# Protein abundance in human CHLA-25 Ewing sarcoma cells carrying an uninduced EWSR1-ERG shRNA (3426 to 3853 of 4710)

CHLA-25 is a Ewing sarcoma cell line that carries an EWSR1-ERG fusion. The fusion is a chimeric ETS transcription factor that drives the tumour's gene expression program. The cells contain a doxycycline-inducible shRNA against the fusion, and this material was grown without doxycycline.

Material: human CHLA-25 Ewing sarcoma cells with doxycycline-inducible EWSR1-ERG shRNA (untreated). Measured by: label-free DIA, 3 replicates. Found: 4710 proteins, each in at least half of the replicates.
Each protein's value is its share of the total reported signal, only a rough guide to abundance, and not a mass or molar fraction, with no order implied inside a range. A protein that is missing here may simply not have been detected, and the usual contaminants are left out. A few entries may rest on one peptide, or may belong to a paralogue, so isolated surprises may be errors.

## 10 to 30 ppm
gene	protein_id	name
ABLIM1	O14639	Actin-binding LIM protein 1
ACOT8	O14734	Acyl-coenzyme A thioesterase 8
AMPD3	Q01432	AMP deaminase 3
ARAF	P10398	Serine/threonine-protein kinase A-Raf
ARFGAP3	Q9NP61	ADP-ribosylation factor GTPase-activating protein 3
ARHGEF25	Q86VW2	Rho guanine nucleotide exchange factor 25
ARMC6	Q6NXE6	Armadillo repeat-containing protein 6
ASPSCR1	Q9BZE9	Tether containing UBX domain for GLUT4
ATL1	Q8WXF7	Atlastin-1
B4GAT1	O43505	Beta-1,4-glucuronyltransferase 1
BABAM2	Q9NXR7	BRISC and BRCA1-A complex member 2
C8orf33	Q9H7E9	UPF0488 protein C8orf33
CACUL1	Q86Y37	CDK2-associated and cullin domain-containing protein 1
CC2D1B	Q5T0F9	Coiled-coil and C2 domain-containing protein 1B
CCDC43	Q96MW1	Coiled-coil domain-containing protein 43
CCDC9	Q9Y3X0	Coiled-coil domain-containing protein 9
CCDC90B	Q9GZT6	Coiled-coil domain-containing protein 90B, mitochondrial
CCNK	O75909	Cyclin-K
CD47	Q08722	Leukocyte surface antigen CD47
CENPV	Q7Z7K6	Centromere protein V
CHD1L	Q86WJ1	Chromodomain-helicase-DNA-binding protein 1-like
CHRAC1	Q9NRG0	Chromatin accessibility complex protein 1
CISD2	Q8N5K1	CDGSH iron-sulfur domain-containing protein 2
COG2	Q14746	Conserved oligomeric Golgi complex subunit 2
COIL	P38432	Coilin
COMMD2	Q86X83	COMM domain-containing protein 2
COX7A2	P14406	Cytochrome c oxidase subunit 7A2, mitochondrial
CREG1	O75629	Protein CREG1
CSTB	P04080	Cystatin-B
CTCF	P49711	Transcriptional repressor CTCF
CYFIP2	Q96F07	Cytoplasmic FMR1-interacting protein 2
DBI	P07108	Acyl-CoA-binding protein
DDX3Y	O15523	ATP-dependent RNA helicase DDX3Y
DDX41	Q9UJV9	Probable ATP-dependent RNA helicase DDX41
DIMT1	Q9UNQ2	Dimethyladenosine transferase
DLG2	Q15700	Disks large homolog 2
DLG3	Q92796	Disks large homolog 3
DNAJC5	Q9H3Z4	DnaJ homolog subfamily C member 5
DPCD	Q9BVM2	Protein DPCD
DRG2	P55039	Developmentally-regulated GTP-binding protein 2
DVL2	O14641	Segment polarity protein dishevelled homolog DVL-2
DYSF	O75923	Dysferlin
EMC7	Q9NPA0	Endoplasmic reticulum membrane protein complex subunit 7
F3	P13726	Tissue factor
FAM120C	Q9NX05	Constitutive coactivator of PPAR-gamma-like protein 2
FAM162A	Q96A26	Protein FAM162A
FAR1	Q8WVX9	Fatty acyl-CoA reductase 1
FHOD1	Q9Y613	FH1/FH2 domain-containing protein 1
FNTB	P49356	Protein farnesyltransferase subunit beta
FTL	P02792	Ferritin light chain
FUCA1	P04066	Tissue alpha-L-fucosidase
GHDC	Q8N2G8	GH3 domain-containing protein
GINS4	Q9BRT9	DNA replication complex GINS protein SLD5
GMDS	O60547	GDP-mannose 4,6 dehydratase
GNAQ	P50148	Guanine nucleotide-binding protein G(q) subunit alpha
GNG12	Q9UBI6	Guanine nucleotide-binding protein G(I)/G(S)/G(O) subunit gamma-12
GNL2	Q13823	Nucleolar GTP-binding protein 2
GRK5	P34947	G protein-coupled receptor kinase 5
GTF3C1	Q12789	General transcription factor 3C polypeptide 1
GXYLT1	Q4G148	Glucoside xylosyltransferase 1
H6PD	O95479	GDH/6PGL endoplasmic bifunctional protein
HEXIM2	Q96MH2	Protein HEXIM2
HMCES	Q96FZ2	Abasic site processing protein HMCES
HMG20A	Q9NP66	High mobility group protein 20A
HSF1	Q00613	Heat shock factor protein 1
HTATIP2	Q9BUP3	Protein HTATIP2
IER3IP1	Q9Y5U9	Immediate early response 3-interacting protein 1
IFIT5	Q13325	Interferon-induced protein with tetratricopeptide repeats 5
IMPA2	O14732	Inositol monophosphatase 2
INTS4	Q96HW7	Integrator complex subunit 4
IQCA1L	A6NCM1	IQ and AAA domain-containing protein 1-like
ISG15	P05161	Ubiquitin-like protein ISG15
KMT2B	Q9UMN6	Histone-lysine N-methyltransferase 2B
KRR1	Q13601	KRR1 small subunit processome component homolog
LCLAT1	Q6UWP7	Lysocardiolipin acyltransferase 1
LMAN2L	Q9H0V9	VIP36-like protein
LMF2	Q9BU23	Lipase maturation factor 2
LMTK2	Q8IWU2	Serine/threonine-protein kinase LMTK2
LSAMP	Q13449	Limbic system-associated membrane protein
LSM8	O95777	U6 snRNA-associated Sm-like protein LSm8
MADD	Q8WXG6	MAP kinase-activating death domain protein
MAPK8IP3	Q9UPT6	C-Jun-amino-terminal kinase-interacting protein 3
MBP	P02686	Myelin basic protein
MCFD2	Q8NI22	Multiple coagulation factor deficiency protein 2
MECP2	P51608	Methyl-CpG-binding protein 2
MID1	O15344	E3 ubiquitin-protein ligase Midline-1
MORF4L2	Q15014	Mortality factor 4-like protein 2
MRPL18	Q9H0U6	Large ribosomal subunit protein uL18m
MRPS10	P82664	Small ribosomal subunit protein uS10m
NDUFA13	Q9P0J0	NADH dehydrogenase [ubiquinone] 1 alpha subcomplex subunit 13
NDUFAF4	Q9P032	NADH dehydrogenase [ubiquinone] 1 alpha subcomplex assembly factor 4
NFATC2IP	Q8NCF5	NFATC2-interacting protein
NFYC	Q13952	Nuclear transcription factor Y subunit gamma
NMI	Q13287	N-myc-interactor
NSD2	O96028	Histone-lysine N-methyltransferase NSD2
NTPCR	Q9BSD7	Cancer-related nucleoside-triphosphatase
NUP188	Q5SRE5	Nucleoporin NUP188
NUP62	P37198	Nuclear pore glycoprotein p62
ODR4	Q5SWX8	Protein odr-4 homolog
PATL1	Q86TB9	Protein PAT1 homolog 1
PBX1	P40424	Pre-B-cell leukemia transcription factor 1
PBXIP1	Q96AQ6	Pre-B-cell leukemia transcription factor-interacting protein 1
PDCD2L	Q9BRP1	Programmed cell death protein 2-like
PIGK	Q92643	GPI-anchor transamidase
PLA2G4A	P47712	Cytosolic phospholipase A2
PLCB1	Q9NQ66	1-phosphatidylinositol 4,5-bisphosphate phosphodiesterase beta-1
PLK1	P53350	Serine/threonine-protein kinase PLK1
PLXNA2	O75051	Plexin-A2
POLE3	Q9NRF9	DNA polymerase epsilon subunit 3
POLR2F	P61218	DNA-directed RNA polymerases I, II, and III subunit RPABC2
POLR2G	P62487	DNA-directed RNA polymerase II subunit RPB7
PPFIBP1	Q86W92	Liprin-beta-1
PPIE	Q9UNP9	Peptidyl-prolyl cis-trans isomerase E
PRKACG	P22612	cAMP-dependent protein kinase catalytic subunit gamma
PRKAR1B	P31321	cAMP-dependent protein kinase type I-beta regulatory subunit
PRMT3	O60678	Protein arginine N-methyltransferase 3
PTPN12	Q05209	Tyrosine-protein phosphatase non-receptor type 12
PURA	Q00577	Transcriptional activator protein Pur-alpha
RAB3A	P20336	Ras-related protein Rab-3A
RAB8B	Q92930	Ras-related protein Rab-8B
RBBP9	O75884	Serine hydrolase RBBP9
RBX1	P62877	E3 ubiquitin-protein ligase RBX1
RIDA	P52758	2-iminobutanoate/2-iminopropanoate deaminase
ROCK1	Q13464	Rho-associated protein kinase 1
RPS6KA4	O75676	Ribosomal protein S6 kinase alpha-4
SCLY	Q96I15	Selenocysteine lyase
SERPINB6	P35237	Serpin B6
SH3BP1	Q9Y3L3	SH3 domain-binding protein 1
SLAIN1	Q8ND83	SLAIN motif-containing protein 1
SLC25A20	O43772	Mitochondrial carnitine/acylcarnitine carrier protein
SLC35B2	Q8TB61	Adenosine 3'-phospho 5'-phosphosulfate transporter 1
SLC4A1	P02730	Band 3 anion transport protein
SMPD4	Q9NXE4	Sphingomyelin phosphodiesterase 4
SP140L	Q9H930	Nuclear body protein SP140-like protein
SRP19	P09132	Signal recognition particle 19 kDa protein
STRN3	Q13033	Striatin-3
SULT1E1	P49888	Sulfotransferase 1E1
SULT2B1	O00204	Sulfotransferase 2B1
SYP	P08247	Synaptophysin
SZT2	Q5T011	KICSTOR complex protein SZT2
TBC1D10B	Q4KMP7	TBC1 domain family member 10B
TERF2	Q15554	Telomeric repeat-binding factor 2
THEM6	Q8WUY1	Protein THEM6
TMEM106B	Q9NUM4	Transmembrane protein 106B
TMEM11	P17152	Transmembrane protein 11, mitochondrial
TMEM128	Q5BJH2	Transmembrane protein 128
TOMM7	Q9P0U1	Mitochondrial import receptor subunit TOM7 homolog
TOPAZ1	Q8N9V7	Protein TOPAZ1
TPX2	Q9ULW0	Targeting protein for Xklp2
TRADD	Q15628	Tumor necrosis factor receptor type 1-associated DEATH domain protein
TRMT61A	Q96FX7	tRNA (adenine(58)-N(1))-methyltransferase catalytic subunit TRMT61A
TSPYL5	Q86VY4	Testis-specific Y-encoded-like protein 5
TTI1	O43156	TELO2-interacting protein 1 homolog
TUSC3	Q13454	Dolichyl-diphosphooligosaccharide--protein glycosyltransferase subunit TUSC3
UBE2A	P49459	Ubiquitin-conjugating enzyme E2 A
UBE2Q1	Q7Z7E8	Ubiquitin-conjugating enzyme E2 Q1
UBL4A	P11441	Ubiquitin-like protein 4A
UQCRFS1	P47985	Cytochrome b-c1 complex subunit Rieske, mitochondrial
VTI1A	Q96AJ9	Vesicle transport through interaction with t-SNAREs homolog 1A
WAC	Q9BTA9	WW domain-containing adapter protein with coiled-coil
WDFY4	Q6ZS81	WD repeat- and FYVE domain-containing protein 4
WDR13	Q9H1Z4	WD repeat-containing protein 13
WDR6	Q9NNW5	tRNA (34-2'-O)-methyltransferase regulator WDR6
YIPF3	Q9GZM5	Protein YIPF3
ZCRB1	Q8TBF4	Zinc finger CCHC-type and RNA-binding motif-containing protein 1
ZNHIT2	Q9UHR6	Zinc finger HIT domain-containing protein 2

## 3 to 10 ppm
gene	protein_id	protein_name
AAMP	Q13685	Angio-associated migratory cell protein
AARS2	Q5JTZ9	Alanine--tRNA ligase, mitochondrial
ABCA1	O95477	Phospholipid-transporting ATPase ABCA1
ACSS2	Q9NR19	Acetyl-coenzyme A synthetase, cytoplasmic
ADI1	Q9BV57	Acireductone dioxygenase
AGA	P20933	N(4)-(beta-N-acetylglucosaminyl)-L-asparaginase
AGAP3	Q96P47	Arf-GAP with GTPase, ANK repeat and PH domain-containing protein 3
AGPAT1	Q99943	1-acyl-sn-glycerol-3-phosphate acyltransferase alpha
AK6	Q9Y3D8	Adenylate kinase isoenzyme 6
AKR1B10	O60218	Aldo-keto reductase family 1 member B10
ALDH1L1	O75891	Cytosolic 10-formyltetrahydrofolate dehydrogenase
ALG2	Q9H553	Alpha-1,3/1,6-mannosyltransferase ALG2
ALKBH5	Q6P6C2	RNA demethylase ALKBH5
ALX4	Q9H161	Homeobox protein aristaless-like 4
APOL2	Q9BQE5	Apolipoprotein L2
ARHGAP12	Q8IWW6	Rho GTPase-activating protein 12
ARHGAP25	P42331	Rho GTPase-activating protein 25
ASAH1	Q13510	Acid ceramidase
ASRGL1	Q7L266	Isoaspartyl peptidase/L-asparaginase
ATE1	O95260	Arginyl-tRNA--protein transferase 1
ATG14	Q6ZNE5	Beclin 1-associated autophagy-related key regulator
ATP5PF	P18859	ATP synthase peripheral stalk subunit F6, mitochondrial
ATP6V0A2	Q9Y487	V-type proton ATPase 116 kDa subunit a 2
BAG5	Q9UL15	BAG family molecular chaperone regulator 5
BCAS2	O75934	Pre-mRNA-splicing factor SPF27
BCR	P11274	Breakpoint cluster region protein
BICD2	Q8TD16	Protein bicaudal D homolog 2
BLTP2	Q14667	Bridge-like lipid transfer protein family member 2
C12orf57	Q99622	Protein C10
C17orf75	Q9HAS0	Protein Njmu-R1
C1QTNF3	Q9BXJ4	Complement C1q tumor necrosis factor-related protein 3
CASP1	P29466	Caspase-1
CBL	P22681	E3 ubiquitin-protein ligase CBL
CBX8	Q9HC52	Chromobox protein homolog 8
CCNT1	O60563	Cyclin-T1
CCS	O14618	Copper chaperone for superoxide dismutase
CD46	P15529	Membrane cofactor protein
CDC16	Q13042	Cell division cycle protein 16 homolog
CDC34	P49427	Ubiquitin-conjugating enzyme E2 R1
CDC42BPB	Q9Y5S2	Serine/threonine-protein kinase MRCK beta
CENPB	P07199	Major centromere autoantigen B
CEPT1	Q9Y6K0	Choline/ethanolaminephosphotransferase 1
CETN2	P41208	Centrin-2
CFAP298	P57076	Cilia- and flagella-associated protein 298
CHCHD2	Q9Y6H1	Coiled-coil-helix-coiled-coil-helix domain-containing protein 2
CHEK2	O96017	Serine/threonine-protein kinase Chk2
CHMP3	Q9Y3E7	Charged multivesicular body protein 3
CHMP6	Q96FZ7	Charged multivesicular body protein 6
CLCN3	P51790	H(+)/Cl(-) exchange transporter 3
CNPY3	Q9BT09	Protein canopy homolog 3
COMMD8	Q9NX08	COMM domain-containing protein 8
COQ9	O75208	Ubiquinone biosynthesis protein COQ9, mitochondrial
CORO1A	P31146	Coronin-1A
CPB1	P15086	Carboxypeptidase B
CPD	O75976	Carboxypeptidase D
CRBN	Q96SW2	Protein cereblon
CREB1	P16220	Cyclic AMP-responsive element-binding protein 1
CRIM1	Q9NZV1	Cysteine-rich motor neuron 1 protein
CTDP1	Q9Y5B0	RNA polymerase II subunit A C-terminal domain phosphatase
CYB5R1	Q9UHQ9	NADH-cytochrome b5 reductase 1
DAXX	Q9UER7	Death domain-associated protein 6
DDAH1	O94760	N(G),N(G)-dimethylarginine dimethylaminohydrolase 1
DDT	P30046	D-dopachrome decarboxylase
DLGAP4	Q9Y2H0	Disks large-associated protein 4
DLGAP5	Q15398	Disks large-associated protein 5
DNASE2	O00115	Deoxyribonuclease-2-alpha
DUSP3	P51452	Dual specificity protein phosphatase 3
DYNLT1	P63172	Dynein light chain Tctex-type 1
EBF3	Q9H4W6	Transcription factor COE3
ECSIT	Q9BQ95	Evolutionarily conserved signaling intermediate in Toll pathway, mitochondrial
EIF4ENIF1	Q9NRA8	Eukaryotic translation initiation factor 4E transporter
EIPR1	Q53HC9	EARP and GARP complex-interacting protein 1
ELMO1	Q92556	Engulfment and cell motility protein 1
ELMOD2	Q8IZ81	ELMO domain-containing protein 2
EMC4	Q5J8M3	ER membrane protein complex subunit 4
ERCC6L	Q2NKX8	DNA excision repair protein ERCC-6-like
EXOC8	Q8IYI6	Exocyst complex component 8
EYA3	Q99504	Protein phosphatase EYA3
FAM133B	Q5BKY9	Protein FAM133B
FASTKD2	Q9NYY8	FAST kinase domain-containing protein 2, mitochondrial
FERMT1	Q9BQL6	Fermitin family homolog 1
FIP1L1	Q6UN15	Pre-mRNA 3'-end-processing factor FIP1
FIS1	Q9Y3D6	Mitochondrial fission 1 protein
FSAF1	Q8NDD1	40S small subunit processome assembly factor 1
GAS6	Q14393	Growth arrest-specific protein 6
GLMN	Q92990	Glomulin
GNA14	O95837	Guanine nucleotide-binding protein subunit alpha-14
GOLGA3	Q08378	Golgin subfamily A member 3
GOLPH3	Q9H4A6	Golgi phosphoprotein 3
GPALPP1	Q8IXQ4	GPALPP motifs-containing protein 1
GPAM	Q9HCL2	Glycerol-3-phosphate acyltransferase 1, mitochondrial
GPC6	Q9Y625	Glypican-6
GPX1	P07203	Glutathione peroxidase 1
GRAMD1A	Q96CP6	Protein Aster-A
GSTK1	Q9Y2Q3	Glutathione S-transferase kappa 1
GTF3C5	Q9Y5Q8	General transcription factor 3C polypeptide 5
H3-4	Q16695	Histone H3.1t
HAGH	Q16775	Hydroxyacylglutathione hydrolase, mitochondrial
HSD17B7	P56937	3-keto-steroid reductase/17-beta-hydroxysteroid dehydrogenase 7
IFT172	Q9UG01	Intraflagellar transport protein 172 homolog
KCMF1	Q9P0J7	E3 ubiquitin-protein ligase KCMF1
KDM2A	Q9Y2K7	Lysine-specific demethylase 2A
KDM4B	O94953	Lysine-specific demethylase 4B
KLC4	Q9NSK0	Kinesin light chain 4
KTI12	Q96EK9	Protein KTI12 homolog
LAMTOR2	Q9Y2Q5	Ragulator complex protein LAMTOR2
LAMTOR3	Q9UHA4	Ragulator complex protein LAMTOR3
LANCL2	Q9NS86	LanC-like protein 2
LGALS8	O00214	Galectin-8
LIG3	P49916	DNA ligase 3
LIMS1	P48059	LIM and senescent cell antigen-like-containing domain protein 1
LRCH1	Q9Y2L9	Leucine-rich repeat and calponin homology domain-containing protein 1
LYST	Q99698	Lysosomal-trafficking regulator
MAEA	Q7L5Y9	E3 ubiquitin-protein transferase MAEA
MAP2K4	P45985	Dual specificity mitogen-activated protein kinase kinase 4
MAPK6	Q16659	Mitogen-activated protein kinase 6
MARF1	Q9Y4F3	Meiosis regulator and mRNA stability factor 1
MARK2	Q7KZI7	Serine/threonine-protein kinase MARK2
MCM3AP	O60318	Germinal-center associated nuclear protein
MCU	Q8NE86	Calcium uniporter protein, mitochondrial
METTL1	Q9UBP6	tRNA (guanine-N(7)-)-methyltransferase
MICAL3	Q7RTP6	[F-actin]-monooxygenase MICAL3
MPZL1	O95297	Myelin protein zero-like protein 1
MRFAP1	Q9Y605	MORF4 family-associated protein 1
MRPL43	Q8N983	Large ribosomal subunit protein mL43
MRPL48	Q96GC5	Large ribosomal subunit protein mL48
MRPS25	P82663	Small ribosomal subunit protein mS25
MSI2	Q96DH6	RNA-binding protein Musashi homolog 2
MSMO1	Q15800	Methylsterol monooxygenase 1
MSRA	Q9UJ68	Mitochondrial peptide methionine sulfoxide reductase
MT-ATP6	P00846	ATP synthase F(0) complex subunit a
MYD88	Q99836	Myeloid differentiation primary response protein MyD88
MYL6B	P14649	Myosin light chain 6B
MYO18A	Q92614	Unconventional myosin-XVIIIa
MYO1G	B0I1T2	Unconventional myosin-Ig
NBN	O60934	Nibrin
NCALD	P61601	Neurocalcin-delta
NCAPH2	Q6IBW4	Condensin-2 complex subunit H2
NCBP2	P52298	Nuclear cap-binding protein subunit 2
NCBP2AS2	Q69YL0	Protein NCBP2AS2
NDRG1	Q92597	Protein NDRG1
NDUFAF3	Q9BU61	NADH dehydrogenase [ubiquinone] 1 alpha subcomplex assembly factor 3
NEK10	Q6ZWH5	Serine/threonine-protein kinase Nek10
NFYA	P23511	Nuclear transcription factor Y subunit alpha
NFYB	P25208	Nuclear transcription factor Y subunit beta
NGFR	P08138	Tumor necrosis factor receptor superfamily member 16
NRP1	O14786	Neuropilin-1
NSD1	Q96L73	Histone-lysine N-methyltransferase, H3 lysine-36 specific
NSUN4	Q96CB9	5-cytosine rRNA methyltransferase NSUN4
NUDCD2	Q8WVJ2	NudC domain-containing protein 2
NUFIP2	Q7Z417	FMR1-interacting protein NUFIP2
NXN	Q6DKJ4	Nucleoredoxin
OBI1	Q5W0B1	ORC ubiquitin ligase 1
P3H2	Q8IVL5	Prolyl 3-hydroxylase 2
PAAF1	Q9BRP4	Proteasomal ATPase-associated factor 1
PAIP2	Q9BPZ3	Polyadenylate-binding protein-interacting protein 2
PBX3	P40426	Pre-B-cell leukemia transcription factor 3
PCBD1	P61457	Pterin-4-alpha-carbinolamine dehydratase
PCDHA13	Q9Y5I0	Protocadherin alpha-13
PCLAF	Q15004	PCNA-associated factor
PCOLCE2	Q9UKZ9	Procollagen C-endopeptidase enhancer 2
PEX10	O60683	Peroxisome biogenesis factor 10
PHIP	Q8WWQ0	PH-interacting protein
PHKB	Q93100	Phosphorylase b kinase regulatory subunit beta
PHLDB1	Q86UU1	Pleckstrin homology-like domain family B member 1
PNKP	Q96T60	Bifunctional polynucleotide phosphatase/kinase
POGLUT2	Q6UW63	Protein O-glucosyltransferase 2
POLR1G	O15446	DNA-directed RNA polymerase I subunit RPA34
POLR3D	P05423	DNA-directed RNA polymerase III subunit RPC4
PPP2CB	P62714	Serine/threonine-protein phosphatase 2A catalytic subunit beta isoform
PRSS8	Q16651	Prostasin
PTGIS	Q16647	Prostacyclin synthase
PURB	Q96QR8	Transcriptional regulator protein Pur-beta
RAB11FIP1	Q6WKZ4	Rab11 family-interacting protein 1
RAB3D	O95716	Ras-related protein Rab-3D
RAB4A	P20338	Ras-related protein Rab-4A
RAB4B	P61018	Ras-related protein Rab-4B
RABGGTA	Q92696	Geranylgeranyl transferase type-2 subunit alpha
RANBP10	Q6VN20	Ran-binding protein 10
RBL1	P28749	Retinoblastoma-like protein 1
RBM19	Q9Y4C8	Probable RNA-binding protein 19
RBM20	Q5T481	RNA-binding protein 20
RBMXL1	Q96E39	RNA binding motif protein, X-linked-like-1
REEP6	Q96HR9	Receptor expression-enhancing protein 6
RHOC	P08134	Rho-related GTP-binding protein RhoC
RMND5A	Q9H871	E3 ubiquitin-protein transferase RMND5A
ROR2	Q01974	Tyrosine-protein kinase transmembrane receptor ROR2
RPP25	Q9BUL9	Ribonuclease P protein subunit p25
RPS21	P63220	Small ribosomal subunit protein eS21
RPS6KA1	Q15418	Ribosomal protein S6 kinase alpha-1
RRAS2	P62070	Ras-related protein R-Ras2
RSRC2	Q7L4I2	Arginine/serine-rich coiled-coil protein 2
SCARB1	Q8WTV0	Scavenger receptor class B member 1
SCARF2	Q96GP6	Scavenger receptor class F member 2
SCO1	O75880	Protein SCO1 homolog, mitochondrial
SEC62	Q99442	Translocation protein SEC62
SENP3	Q9H4L4	Sentrin-specific protease 3
SERPINF1	P36955	Pigment epithelium-derived factor
SETD7	Q8WTS6	Histone-lysine N-methyltransferase SETD7
SEZ6L2	Q6UXD5	Seizure 6-like protein 2
SFXN3	Q9BWM7	Sideroflexin-3
SH3BGRL3	Q9H299	SH3 domain-binding glutamic acid-rich-like protein 3
SHTN1	A0MZ66	Shootin-1
SLC44A1	Q8WWI5	Choline transporter-like protein 1
SLC5A6	Q9Y289	Sodium-dependent multivitamin transporter
SLFN5	Q08AF3	Schlafen family member 5
SMARCD3	Q6STE5	SWI/SNF-related matrix-associated actin-dependent regulator of chromatin subfamily D member 3
SMYD3	Q9H7B4	Histone-lysine N-methyltransferase SMYD3
SMYD5	Q6GMV2	Protein-lysine N-trimethyltransferase SMYD5
SNAP23	O00161	Synaptosomal-associated protein 23
SNAPIN	O95295	SNARE-associated protein Snapin
SNX17	Q15036	Sorting nexin-17
SOAT1	P35610	Sterol O-acyltransferase 1
SP1	P08047	Transcription factor Sp1
SPATA16	Q9BXB7	Spermatogenesis-associated protein 16
SPTLC2	O15270	Serine palmitoyltransferase 2
SSBP3	Q9BWW4	Single-stranded DNA-binding protein 3
STAG1	Q8WVM7	Cohesin subunit SA-1
STK25	O00506	Serine/threonine-protein kinase 25
STX4	Q12846	Syntaxin-4
SUMO1	P63165	Small ubiquitin-related modifier 1
SUN1	O94901	SUN domain-containing protein 1
SUPT4H1	P63272	Transcription elongation factor SPT4
SV2A	Q7L0J3	Synaptic vesicle glycoprotein 2A
TAF6L	Q9Y6J9	TAF6-like RNA polymerase II p300/CBP-associated factor-associated factor 65 kDa subunit 6L
TAP2	Q03519	Antigen peptide transporter 2
TAPBP	O15533	Tapasin
TEKT5	Q96M29	Tektin-5
TEX9	Q8N6V9	Testis-expressed protein 9
TFB1M	Q8WVM0	Dimethyladenosine transferase 1, mitochondrial
TIMM21	Q9BVV7	Mitochondrial import inner membrane translocase subunit Tim21
TIMM22	Q9Y584	Mitochondrial import inner membrane translocase subunit Tim22
TK1	P04183	Thymidine kinase, cytosolic
TMEM179B	Q7Z7N9	Transmembrane protein 179B
TMEM214	Q6NUQ4	Transmembrane protein 214
TMEM9	Q9P0T7	Proton-transporting V-type ATPase complex assembly regulator TMEM9
TMT1B	Q6UX53	Thiol S-methyltransferase TMT1B
TOLLIP	Q9H0E2	Toll-interacting protein
TRAF2	Q12933	TNF receptor-associated factor 2
TRIM24	O15164	Transcription intermediary factor 1-alpha
TRIM71	Q2Q1W2	E3 ubiquitin-protein ligase TRIM71
TSPAN14	Q8NG11	Tetraspanin-14
TSR2	Q969E8	Pre-rRNA-processing protein TSR2 homolog
TTC19	Q6DKK2	Tetratricopeptide repeat protein 19, mitochondrial
TUBG1	P23258	Tubulin gamma-1 chain
UBL5	Q9BZL1	Ubiquitin-like protein 5
UCK2	Q9BZX2	Uridine-cytidine kinase 2
UFSP2	Q9NUQ7	Ufm1-specific protease 2
UNC119B	A6NIH7	Protein unc-119 homolog B
UQCC2	Q9BRT2	Ubiquinol-cytochrome c reductase complex assembly factor 2
UQCR10	Q9UDW1	Cytochrome b-c1 complex subunit 9
URM1	Q9BTM9	Ubiquitin-related modifier 1
UTP15	Q8TED0	U3 small nucleolar RNA-associated protein 15 homolog
UTP6	Q9NYH9	U3 small nucleolar RNA-associated protein 6 homolog
VKORC1	Q9BQB6	Vitamin K epoxide reductase complex subunit 1
VKORC1L1	Q8N0U8	Vitamin K epoxide reductase complex subunit 1-like protein 1
WBP2	Q969T9	WW domain-binding protein 2
WDR37	Q9Y2I8	WD repeat-containing protein 37
WDR54	Q9H977	WD repeat-containing protein 54
WIZ	O95785	Protein Wiz
WRNIP1	Q96S55	ATPase WRNIP1
ZC3H13	Q5T200	Zinc finger CCCH domain-containing protein 13